Title: Caenorhabditis elegans NEDD8-activating enzyme E1 catalytic subunit (rfl-1)

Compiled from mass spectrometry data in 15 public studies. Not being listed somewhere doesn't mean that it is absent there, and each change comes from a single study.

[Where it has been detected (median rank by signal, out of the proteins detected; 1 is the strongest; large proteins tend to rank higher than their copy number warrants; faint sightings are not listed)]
- embryo [#860 of 1900 (1 study)]
- whole organism [#2600 of 5200 (2 studies, 2400 to 2800)]
- L4 larva [#2900 of 6000 (1 study)]
- dauer larva [#2100 of 3100 (1 study)]
- whole body [#2900 of 5200 (6 studies, 2400 to 4000)]
- whole animal [#3200 of 5200 (2 studies, 2700 to 3600)]

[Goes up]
- mobility class C vs mobility class B — single whole aged Caenorhabditis elegans worms — 1.6× (n=10)
- cisplatin (300 ug/ml, 6 h) vs untreated — 1-day-old adult Caenorhabditis elegans wild-type worms — 1.9× (n=4)

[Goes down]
- added Hsp17 vs no added chaperone — soluble fraction of lysate from non-synchronized hsp-17 deletion Caenorhabditis elegans heated at 37 °C — 1.5× (n=4)
- added Sip1 vs no added chaperone — soluble fraction of lysate from non-synchronized hsp-17 deletion Caenorhabditis elegans heated at 37 °C — 1.7× (n=4)